# Pseudomonas phage phiKZ Q8SCR9 PHIKZ243

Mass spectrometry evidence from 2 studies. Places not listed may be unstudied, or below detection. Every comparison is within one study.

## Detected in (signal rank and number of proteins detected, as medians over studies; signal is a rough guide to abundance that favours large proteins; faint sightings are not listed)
• cultured cells (Pseudomonas aeruginosa with Pseudomonas phage phiKZ)  no. 1000 of 3000 (2 studies, 490 to 1600)

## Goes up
• phiKZ infection (5 min) vs uninfected, without Juk, in Pseudomonas aeruginosa cells grown in culture: 6.4-fold (n=3)

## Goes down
• Juk-expressing vs Juk-lacking cells, both infected with phiKZ for 5 min, in Pseudomonas aeruginosa cells grown in culture: 4.3-fold (n=3)